**MGAL_10B018446 phosphoenolpyruvate carboxykinase (GTP), Mytilus galloprovincialis**

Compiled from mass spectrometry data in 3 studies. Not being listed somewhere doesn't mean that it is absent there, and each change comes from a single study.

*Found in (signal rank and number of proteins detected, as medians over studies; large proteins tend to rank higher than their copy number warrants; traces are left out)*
  hemocytes — rank 6 of 1100 (1 study)
  gill — rank 37 of 3600 (1 study)
  oocytes — rank 1100 of 2700 (1 study)